# Os05g0516600 Os05g0516600 protein, Oryza sativa

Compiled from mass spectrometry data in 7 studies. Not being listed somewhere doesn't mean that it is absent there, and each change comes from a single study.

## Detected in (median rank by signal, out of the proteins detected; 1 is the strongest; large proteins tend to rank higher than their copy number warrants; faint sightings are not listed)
shoot: #420 of 4300 (1 study)
shoot (Oryza sativa with Rhizoctonia solani): #450 of 4300 (1 study)
seed: #560 of 6000 (1 study)
cultured cells: #550 of 1900 (1 study)
seedling: #810 of 4200 (1 study)
leaf: #1100 of 7700 (4 studies, 610 to 2200)

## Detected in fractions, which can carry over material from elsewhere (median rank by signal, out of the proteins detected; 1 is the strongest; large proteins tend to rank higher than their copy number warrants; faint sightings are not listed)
shoot, extracellular vesicles (Oryza sativa with Rhizoctonia solani): #130 of 3300 (1 study)
shoot, extracellular vesicles: #180 of 3900 (1 study)

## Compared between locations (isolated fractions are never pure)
seed vs leaf [Oryza sativa]: 1.9x higher (n=3)